== Jpt2 (Jupiter microtubule associated homolog 2) in Rattus norvegicus ==

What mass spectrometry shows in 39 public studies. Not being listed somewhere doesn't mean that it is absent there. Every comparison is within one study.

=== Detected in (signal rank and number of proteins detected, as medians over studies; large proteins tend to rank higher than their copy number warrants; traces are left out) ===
- heart primordium | no. 460 of 7200 (1 study)
- primitive heart tube | no. 750 of 7100 (1 study)
- PC12 cells | no. 830 of 3600 (3 studies, 540 to 860)
- INS-1 cells | no. 1100 of 4600 (1 study)
- astrocytes | no. 1000 of 3700 (1 study)
- submandibular gland | no. 1400 of 4700 (1 study)
- INS-1 832/13 cells | no. 1300 of 3200 (1 study)
- thymus | no. 1600 of 3800 (1 study)
- cardiomyocytes | no. 1900 of 4700 (2 studies, 1300 to 2400)
- cultured neuronal cells | no. 2200 of 6300 (1 study)
- kidney | no. 2400 of 7300 (3 studies, 1800 to 3400)
- spleen | no. 1500 of 2600 (1 study)
- bone marrow mesenchymal stromal cells | no. 2500 of 7300 (1 study)
- testis | no. 2100 of 4200 (2 studies, 1700 to 2400)
- neurointermediate lobe of pituitary | no. 2700 of 7400 (2 studies, 2100 to 3400)
- cardiac fibroblasts | no. 1700 of 2800 (1 study)
- cerebellar white matter | no. 2500 of 4900 (1 study)
- liver | no. 2100 of 3300 (6 studies, 1700 to 2700)
- trigeminal ganglion | no. 2500 of 4800 (1 study)
- RCS cells | no. 2400 of 3400 (1 study)
- kidney tubules | no. 3200 of 5900 (1 study)
- spinal cord | no. 3500 of 6700 (2 studies, 2900 to 4100)
- lung | no. 3800 of 7600 (2 studies, 3400 to 4300)
- atrial cardiomyocytes | no. 3000 of 4400 (1 study)
- glomerulus | no. 3500 of 6200 (1 study)
- INS-1E cells | no. 3600 of 6300 (2 studies, 1200 to 6000)
- hippocampus | no. 3900 of 7300 (2 studies, 3100 to 4800)
- left ventricle | no. 3600 of 5400 (1 study)
- left atrium | no. 3800 of 5600 (1 study)
- right ventricle | no. 3700 of 5300 (1 study)
- right atrium | no. 3900 of 5700 (1 study)

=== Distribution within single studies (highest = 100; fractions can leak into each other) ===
- fractions of INS-1E cells: cytoplasm 100, whole 14, membranes 9, nucleus 3

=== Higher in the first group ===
- doxorubicin vs saline, in hearts of young Sprague-Dawley rats, males and females pooled: 1.6x (n=6)

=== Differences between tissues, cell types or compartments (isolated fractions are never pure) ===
- cardiac fibroblasts vs cardiomyocytes, in Rattus norvegicus: 1.6x higher (n=3)
- cytoplasm vs total lysate, in Rattus norvegicus INS-1E cells: 4.9x higher (n=3)
- testis vs kidney, in Rattus norvegicus: 2x higher (n=4)